# Arabidopsis thaliana Uncharacterized protein At5g43580 (At5g43580)

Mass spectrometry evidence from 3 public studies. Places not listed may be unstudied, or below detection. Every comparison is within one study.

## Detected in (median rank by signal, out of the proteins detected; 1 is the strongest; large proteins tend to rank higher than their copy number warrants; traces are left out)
- root — no. 970 of 7300 (2 studies, 280 to 1700)
- shoot — no. 2400 of 6100 (2 studies, 1600 to 3200)

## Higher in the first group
- carbon starvation vs control with carbon [Arabidopsis thaliana Col-0 plants]: quantified only in carbon starvation (n=4)
- carbon starvation vs control with carbon, in atg5 knockout [Arabidopsis thaliana plants]: quantified only in atg5 carbon starvation (n=4)